MAP2K1 – Protein kinase domain-containing protein, Cavia porcellus

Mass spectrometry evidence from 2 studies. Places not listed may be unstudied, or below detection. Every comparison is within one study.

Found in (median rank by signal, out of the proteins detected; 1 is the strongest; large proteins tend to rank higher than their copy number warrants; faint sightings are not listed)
- retina	no. 1400 of 6600 (1 study)
- choroid	no. 1500 of 6700 (1 study)
- sclera	no. 1500 of 6100 (1 study)
- cochlea	no. 760 of 1300 (1 study)